== Homo sapiens PGLS (6-phosphogluconolactonase) (entries 1 to 288 of 1152) ==

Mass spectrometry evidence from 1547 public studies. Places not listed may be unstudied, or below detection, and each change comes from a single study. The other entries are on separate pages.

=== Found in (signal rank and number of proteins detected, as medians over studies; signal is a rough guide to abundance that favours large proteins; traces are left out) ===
- bone marrow mesenchymal progenitor cells: rank 68 of 3500 (1 study)
- MFM223 and MDA-MB-231 cells: rank 140 of 6900 (1 study)
- medulloblastoma tumor: rank 160 of 8300 (1 study)
- jejunal enteroids: rank 150 of 6700 (1 study)
- jejunal mucosa: rank 150 of 6400 (1 study)
- CaOV3 cells: rank 150 of 5000 (1 study)
- medial ganglionic eminence: rank 64 of 760 (1 study)
- medulloblastoma: rank 210 of 7700 (2 studies, 150 to 270)
- Huh7 xenograft tumor (Homo sapiens with Mus musculus): rank 160 of 4400 (1 study)
- striatum: rank 72 of 840 (1 study)
- cerebellar cortex: rank 71 of 790 (1 study)
- dorsal subventricular zone: rank 74 of 770 (1 study)
- cerebellar white matter: rank 80 of 890 (1 study)
- lateral ganglionic eminence: rank 79 of 770 (1 study)
- subplate: rank 82 of 830 (1 study)
- prostate cancer organoids: rank 260 of 7100 (1 study)
- skin organoid epidermis: rank 270 of 7100 (1 study)
- interventricular septum: rank 260 of 5400 (1 study)
- endometrium: rank 220 of 4000 (1 study)
- OVSAHO cells: rank 250 of 5000 (1 study)
- olfactory neuroepithelial cells: rank 200 of 2900 (1 study)
- iPSC-derived dopaminergic neurons: rank 350 of 8800 (1 study)
- NCI-H660 cells: rank 370 of 9500 (1 study)
- spinal cord: rank 110 of 820 (1 study)
- lentoid bodies: rank 370 of 8700 (1 study)
- cultured adipocytes: rank 310 of 6000 (1 study)
- telencephalic organoids: rank 310 of 5900 (1 study)
- kidney perfusate: rank 73 of 310 (1 study)
- jejunal enterocytes: rank 340 of 6200 (1 study)
- circulating osteoprogenitor cells: rank 240 of 2900 (1 study)
- differentiated neurons: rank 250 of 3200 (1 study)
- endothelial colony forming cells: rank 410 of 8300 (1 study)
- glioblastoma: rank 260 of 3400 (8 studies, middle half 110 to 620)
- cortical neurons: rank 210 of 2200 (1 study)
- MV4-11 cells: rank 370 of 6300 (6 studies, 160 to 620)
- articular chondrocytes: rank 400 of 7200 (1 study)
- leukemic stem/progenitor cells: rank 420 of 7800 (1 study)
- chronic lymphocytic leukemia cells: rank 300 of 3800 (3 studies, 130 to 370)
- gingival fibroblasts (Homo sapiens with Human alphaherpesvirus 1): rank 350 of 5200 (1 study)
- iPSC-derived midbrain dopaminergic neurons: rank 400 of 6800 (2 studies, 320 to 480)
- macrophages: rank 290 of 3600 (2 studies, 260 to 320)
- HMy2.C1R cells: rank 440 of 7700 (1 study)
- H441 cells: rank 440 of 7700 (2 studies, 390 to 490)
- intestinal organoid monolayers (Homo sapiens with microbial community): rank 400 of 6300 (1 study)
- A549 cells (Homo sapiens with Influenza B virus): rank 380 of 5300 (1 study)
- gingival crevicular fluid (Homo sapiens with microbial community): rank 260 of 2500 (1 study)
- stem cell-derived islets: rank 370 of 4700 (1 study)
- blood outgrowth endothelial cells: rank 500 of 8300 (1 study)
- liver endothelial cells: rank 510 of 8400 (1 study)
- mobilized peripheral blood CD34+ cells: rank 510 of 8300 (1 study)
- dermal interstitial fluid: rank 200 of 1300 (1 study)
- nasal secretions: rank 210 of 1400 (1 study)
- cardiac endothelial cells: rank 530 of 8400 (1 study)
- double-positive cells: rank 440 of 5800 (1 study)
- kidney endothelial cells: rank 530 of 8500 (1 study)
- HCA2 fibroblasts: rank 260 of 2000 (1 study)
- SW1990 cells: rank 490 of 7000 (1 study)
- lung endothelial cells: rank 540 of 8500 (1 study)
- epidermis of skin equivalent: rank 350 of 3700 (1 study)
- tear fluid: rank 270 of 2100 (8 studies, middle half 250 to 460)
- liver metastasis: rank 500 of 7000 (1 study)
- HEK293 Flp-In cells: rank 550 of 8400 (1 study)
- neurons: rank 460 of 5800 (1 study)
- BT40 cells: rank 410 of 4600 (1 study)
- air-liquid interface bronchial epithelial cultures (Homo sapiens with Rhinovirus C): rank 260 of 1900 (1 study)
- H1299 cells: rank 520 of 7300 (3 studies, 430 to 860)
- high-grade glioma: rank 360 of 3500 (2 studies, 180 to 540)
- U-87 MG cells: rank 530 of 7400 (3 studies, 350 to 760)
- organotypic epidermis: rank 510 of 6700 (1 study)
- intervertebral disc: rank 230 of 1400 (1 study)
- lung adenocarcinoma cells: rank 470 of 5600 (3 studies, 340 to 550)
- iPSC-derived microglia: rank 430 of 4800 (4 studies, 300 to 1300)
- MDA-MB-468 cells: rank 470 of 5600 (5 studies, 340 to 1100)
- ovarian tumor: rank 530 of 7300 (3 studies, 410 to 820)
- HEL cells: rank 470 of 5500 (1 study)
- skin tumor: rank 380 of 3500 (2 studies, 340 to 420)
- mature monocyte-derived dendritic cells: rank 390 of 3800 (1 study)
- Tig120 fibroblasts: rank 370 of 3500 (1 study)
- astrocytes: rank 400 of 4000 (3 studies, 380 to 1500)
- ReN-derived astrocytes: rank 310 of 2300 (1 study)
- glioblastoma tumor: rank 360 of 3100 (1 study)
- ES-2 cells: rank 450 of 4800 (1 study)
- aortic valve: rank 400 of 3800 (1 study)
- pancreatic ductal adenocarcinoma xenograft (Homo sapiens with Mus musculus): rank 340 of 2800 (1 study)
- prostate tumor orthograft (Homo sapiens with Mus musculus): rank 350 of 3000 (1 study)
- brain endothelial cells: rank 600 of 8500 (1 study)
- thyroid gland: rank 420 of 4000 (3 studies, 230 to 480)
- monocyte-derived mature dendritic cells: rank 410 of 3900 (1 study)
- brain: rank 440 of 4500 (4 studies, 320 to 960)
- H4 cells: rank 480 of 5100 (1 study)
- BJ-5ta cells: rank 540 of 6400 (1 study)
- KURAMOCHI cells: rank 480 of 5100 (1 study)
- dental pulp stem cells: rank 450 of 4400 (1 study)
- substantia nigra: rank 480 of 4800 (3 studies, 300 to 690)
- brainstem organoids: rank 380 of 3000 (1 study)
- mature monocyte-derived dendritic cells (Homo sapiens with human herpesvirus 1): rank 430 of 3800 (1 study)
- intestinal epithelial cell monolayers: rank 520 of 5500 (1 study)
- exocrine pancreas: rank 540 of 5800 (2 studies, 390 to 680)
- monocytes: rank 380 of 2900 (4 studies, 240 to 510)
- MD55A3 cells: rank 620 of 7700 (1 study)
- neural stem cells: rank 650 of 8400 (2 studies, 500 to 790)
- kidney tubulointerstitium: rank 580 of 6800 (1 study)
- EA.hy926 cells: rank 630 of 7900 (2 studies, 500 to 750)
- naive T cells: rank 520 of 5400 (1 study)
- HCC1937 cells: rank 460 of 4100 (1 study)
- brain microvascular endothelial cells: rank 500 of 4900 (5 studies, 420 to 990)
- teratoma: rank 420 of 3400 (1 study)
- CD34+ hematopoietic stem/progenitor cells: rank 600 of 7000 (1 study)
- cholangiocytes: rank 630 of 7500 (1 study)
- breast: rank 350 of 2300 (6 studies, 230 to 1200)
- OCI-AML5 cells: rank 560 of 5900 (1 study)
- cartilage chondrocytes: rank 410 of 3100 (1 study)
- monocyte-derived mature dendritic cells (Homo sapiens with Human alphaherpesvirus 1): rank 460 of 3900 (1 study)
- dermal fibroblasts: rank 560 of 5700 (9 studies, middle half 380 to 920)
- PC-3 cells: rank 560 of 5800 (10 studies, middle half 270 to 650)
- HCT-15 cells: rank 570 of 5900 (2 studies, 450 to 680)
- rectal cancer: rank 470 of 4000 (1 study)
- nasal epithelium ALI culture: rank 490 of 4300 (1 study)
- Huh-7 Lunet cells: rank 390 of 2700 (1 study)
- Kasumi-1 cells: rank 500 of 4500 (3 studies, 300 to 970)
- hepatic progenitor cells: rank 440 of 3400 (1 study)
- EOL-1 cells: rank 580 of 5900 (1 study)
- SaOS-2 cells: rank 640 of 7000 (1 study)
- Capan-2 cells: rank 380 of 2400 (3 studies, 310 to 390)
- Flp-In 293 cells: rank 680 of 7700 (1 study)
- mature monocyte-derived dendritic cells (Homo sapiens with human herpesvirus 2): rank 480 of 3800 (1 study)
- SW1463 cells: rank 720 of 8600 (1 study)
- RCC4 cells: rank 620 of 6300 (1 study)
- iPSC-derived macrophages: rank 520 of 4500 (4 studies, 170 to 1400)
- HEK293A cells: rank 520 of 4400 (1 study)
- MOLM-13 cells: rank 550 of 4800 (4 studies, 230 to 670)
- dentate gyrus: rank 550 of 4900 (1 study)
- induced neurons: rank 600 of 5900 (5 studies, 560 to 1100)
- NIH:OVCAR-3 cells: rank 550 of 4900 (1 study)
- SK-MEL-2 cells: rank 640 of 6600 (1 study)
- nasal epithelium ALI culture (Homo sapiens with Severe acute respiratory syndrome coronavirus 2): rank 520 of 4300 (1 study)
- monocyte-derived mature dendritic cells (Homo sapiens with Human alphaherpesvirus 2): rank 500 of 3900 (1 study)
- cancer-associated fibroblasts: rank 660 of 6700 (2 studies, 430 to 880)
- SK-N-BE(2) cells: rank 650 of 6600 (2 studies, 340 to 960)
- bone marrow stromal stem cells: rank 490 of 3700 (1 study)
- OCI-AML2 cells: rank 580 of 5200 (2 studies, 500 to 670)
- B cells: rank 440 of 2900 (3 studies, 430 to 4700)
- OCI-AML3 cells: rank 530 of 4300 (3 studies, 330 to 1200)
- dermis: rank 410 of 2500 (2 studies, 270 to 540)
- anterior lens capsule: rank 600 of 5500 (1 study)
- cortical organoids: rank 560 of 4800 (5 studies, 440 to 1100)
- aortic smooth muscle cells: rank 590 of 5300 (1 study)
- microglia: rank 690 of 7200 (1 study)
- lens: rank 240 of 880 (2 studies, 200 to 280)
- brain organoids (Homo sapiens with Oropouche virus): rank 590 of 5200 (1 study)
- patient-derived glioblastoma cells: rank 520 of 4100 (1 study)
- CD3+ T cells: rank 460 of 3100 (1 study)
- A1847 cells: rank 540 of 4400 (1 study)
- urine: rank 240 of 810 (14 studies, middle half 170 to 300)
- VL-17A cells: rank 650 of 6100 (1 study)
- B-ALL cells: rank 350 of 1800 (1 study)
- neural progenitor cells: rank 520 of 4000 (6 studies, 120 to 1600)
- cerebral organoids: rank 610 of 5400 (9 studies, middle half 370 to 760)
- aortic endothelial cells: rank 650 of 6100 (2 studies, 570 to 730)
- THP-1 cells (Homo sapiens with Semliki Forest virus): rank 590 of 4900 (1 study)
- A2780 cells: rank 660 of 6100 (4 studies, 480 to 850)
- memory T cells: rank 630 of 5500 (1 study)
- H4 neuroglioma cells: rank 500 of 3500 (1 study)
- conventional CD4+ T cells: rank 460 of 3000 (1 study)
- iPSC-derived neural stem cells (Homo sapiens with Dengue virus): rank 330 of 1500 (1 study)
- BeWo b30 cells: rank 540 of 4000 (1 study)
- Jurkat cells: rank 640 of 5600 (19 studies, middle half 560 to 950)
- adrenal medulla: rank 420 of 2400 (1 study)
- breast tumor: rank 480 of 3200 (9 studies, middle half 440 to 580)
- peripheral blood leukocytes: rank 550 of 4100 (1 study)
- colorectal adenoma: rank 620 of 5200 (2 studies, 560 to 680)
- CHLA-266 cells: rank 450 of 2700 (1 study)
- AC16 cells (Homo sapiens with Severe acute respiratory syndrome coronavirus 2): rank 570 of 4400 (1 study)
- KM12C cells: rank 710 of 6800 (1 study)
- BEAS-2B cells: rank 620 of 5100 (2 studies, 610 to 630)
- 22Rv1 cells: rank 620 of 5100 (9 studies, middle half 420 to 780)
- THP-1 macrophages: rank 550 of 4000 (10 studies, middle half 460 to 730)
- oral squamous cell carcinoma tissue: rank 360 of 1700 (1 study)
- adrenal gland: rank 700 of 6300 (3 studies, 230 to 910)
- pancreatic cancer cell lines: rank 520 of 3500 (1 study)
- bronchoalveolar lavage fluid: rank 380 of 1800 (5 studies, 240 to 630)
- EGI-1 cells: rank 670 of 5800 (1 study)
- NCM460 cells: rank 320 of 1300 (1 study)
- monocyte-derived dendritic cells: rank 410 of 2100 (1 study)
- MKL-1 cells (Homo sapiens with Merkel cell polyomavirus): rank 560 of 3900 (1 study)
- SCC61 cells: rank 510 of 3300 (1 study)
- SK-OV-3 cells: rank 520 of 3400 (6 studies, 250 to 690)
- blood neutrophils: rank 550 of 3800 (9 studies, middle half 290 to 890)
- PSN1 cells: rank 840 of 8900 (1 study)
- paraganglioma: rank 530 of 3500 (1 study)
- mammary xenograft tumor (Homo sapiens with Mus musculus): rank 810 of 8100 (1 study)
- ChiPS4 cells: rank 560 of 3900 (1 study)
- GAMG cells: rank 750 of 7000 (2 studies, 510 to 990)
- QBI-293 cells: rank 750 of 7000 (1 study)
- A375 cells: rank 670 of 5500 (15 studies, middle half 500 to 870)
- blood: rank 420 of 2200 (2 studies, 210 to 630)
- podocytes: rank 450 of 2400 (1 study)
- seminal plasma: rank 260 of 780 (1 study)
- tear fluid and conjunctival cells: rank 300 of 1100 (1 study)
- mesenchymal stem cells: rank 730 of 6300 (3 studies, 540 to 2500)
- WaGa cells (Homo sapiens with Merkel cell polyomavirus): rank 590 of 4200 (1 study)
- UMRC-2 cells: rank 450 of 2400 (1 study)
- OVCAR-8 cells: rank 720 of 6000 (3 studies, 300 to 1100)
- HL-60 cells: rank 620 of 4600 (6 studies, 260 to 2000)
- AML blasts: rank 700 of 5800 (2 studies, 670 to 740)
- HPB-ALL cells: rank 530 of 3200 (1 study)
- pancreatic duct-like organoids: rank 670 of 5200 (2 studies, 570 to 760)
- AC16 cells: rank 750 of 6500 (2 studies, 710 to 790)
- medulla oblongata: rank 510 of 2900 (1 study)
- LGG275 astrocytoma cells: rank 680 of 5300 (1 study)
- coronary artery endothelial cells: rank 590 of 3900 (4 studies, 260 to 870)
- ocular surface: rank 380 of 1600 (1 study)
- foreskin fibroblasts: rank 520 of 3000 (3 studies, 450 to 1600)
- pancreatic tumor: rank 670 of 5100 (4 studies, 540 to 1100)
- choroid plexus organoids: rank 760 of 6300 (1 study)
- SK-MEL-28 cells: rank 800 of 7000 (2 studies, 610 to 990)
- melanoma: rank 820 of 7300 (3 studies, 690 to 1900)
- epithelial cells: rank 520 of 2900 (1 study)
- A549 cells (Homo sapiens with Influenza A virus): rank 810 of 7100 (4 studies, 660 to 3100)
- DAOY cells: rank 750 of 5900 (2 studies, 540 to 950)
- iPSC-derived neurons: rank 800 of 6800 (6 studies, 430 to 3600)
- MUTZ-3 cells: rank 630 of 4200 (1 study)
- peripheral blood mononuclear cells: rank 750 of 5900 (5 studies, 420 to 1600)
- NT2-D1 cells: rank 680 of 4800 (1 study)
- Merkel cell carcinoma xenograft tumor (Homo sapiens with Mus musculus): rank 1000 of 11000 (1 study)
- bone marrow mesenchymal stromal cells: rank 680 of 4800 (2 studies, 380 to 980)
- SKOV3-IP1 cells: rank 780 of 6300 (1 study)
- 2102Ep cells: rank 550 of 3200 (1 study)
- red blood cells: rank 240 of 620 (6 studies, 140 to 300)
- pancreatic tumor stroma: rank 430 of 1900 (1 study)
- A375R cells: rank 740 of 5600 (1 study)
- prostate: rank 500 of 2500 (3 studies, 380 to 540)
- AML cells: rank 760 of 6000 (3 studies, 280 to 1000)
- pancreatic islets: rank 680 of 4700 (3 studies, 310 to 950)
- MM6 cells: rank 760 of 5900 (1 study)
- U251 cells: rank 730 of 5400 (3 studies, 700 to 820)
- small airway: rank 510 of 2600 (1 study)
- MDA-MB-415 cells: rank 630 of 4000 (1 study)
- skin fibroblasts: rank 630 of 4100 (9 studies, middle half 590 to 810)
- dental pulp: rank 290 of 870 (1 study)
- LPS141 cells: rank 810 of 6600 (1 study)
- lung tumor: rank 690 of 4700 (5 studies, 610 to 1300)
- endometrial stromal cells: rank 360 of 1300 (1 study)
- A431 cells: rank 780 of 6200 (4 studies, 450 to 1400)
- PL-21 cells: rank 760 of 5700 (1 study)
- hepatocyte-like cells: rank 570 of 3300 (1 study)
- glomerulus: rank 430 of 1800 (5 studies, 290 to 690)
- umbilical vein endothelial cells: rank 650 of 4100 (6 studies, 220 to 1100)
- KG-1a cells: rank 780 of 6000 (1 study)
- kidney cortex: rank 560 of 3100 (3 studies, 220 to 970)
- brown adipocytes: rank 560 of 3100 (1 study)
- pluripotent stem cells: rank 760 of 5600 (1 study)
- intervertebral disc (Homo sapiens with Mycobacterium tuberculosis): rank 380 of 1400 (1 study)
- melanoma tumor: rank 530 of 2700 (1 study)
- diffuse intrinsic pontine glioma cells: rank 520 of 2600 (1 study)
- skeletal muscle myotubes: rank 590 of 3400 (2 studies, 580 to 600)
- UPMM2 cells: rank 560 of 3000 (1 study)
- peripheral blood leukemia cells: rank 770 of 5600 (3 studies, 570 to 1000)
- kidney tubules: rank 720 of 5000 (1 study)
- ABC-1 cells: rank 590 of 3300 (1 study)
- midbrain organoids: rank 510 of 2500 (1 study)
- entorhinal cortex: rank 720 of 4800 (1 study)
- granulosa cells: rank 650 of 4000 (4 studies, 280 to 1000)
- hippocampal graft (Homo sapiens with Mus musculus): rank 910 of 7600 (1 study)
- lung microvascular endothelial cells: rank 700 of 4600 (1 study)
- SNU-423 cells: rank 850 of 6600 (1 study)
- PeTa cells: rank 630 of 3700 (1 study)
- HUVEC: rank 810 of 6000 (7 studies, 550 to 1100)
- honeycomb cyst airway: rank 620 of 3500 (1 study)
- AsPC-1 cells: rank 660 of 4000 (3 studies, 340 to 800)
- placenta barrier model: rank 880 of 7000 (1 study)
- synovial fibroblasts: rank 490 of 2200 (3 studies, 190 to 710)
- trigeminal ganglion: rank 510 of 2300 (1 study)
- bone marrow: rank 660 of 3800 (2 studies, 550 to 760)
- HFF-1 cells: rank 730 of 4700 (4 studies, 400 to 820)
- ALL-SIL cells: rank 610 of 3300 (1 study)
- neutrophils: rank 590 of 3100 (4 studies, 400 to 860)
- UPMM3 cells: rank 610 of 3200 (1 study)
- hippocampus: rank 690 of 4100 (4 studies, 600 to 770)
- HFF-1 cells (Homo sapiens with Human betaherpesvirus 5): rank 760 of 5100 (1 study)
- THP-1 cells (Homo sapiens with Mycobacterium marinum): rank 590 of 3100 (1 study)
- CA1 region of hippocampus: rank 780 of 5300 (1 study)
- NCI-H2030 cells: rank 810 of 5600 (2 studies, 510 to 1100)
- neuroepithelial stem cells: rank 610 of 3200 (1 study)
- regulatory T cells: rank 600 of 3100 (1 study)
- colon goblet cells: rank 890 of 6800 (1 study)
- iPSC-derived retinal pigment epithelium: rank 940 of 7600 (1 study)
- pancreatic cancer cells: rank 910 of 7000 (2 studies, 460 to 1400)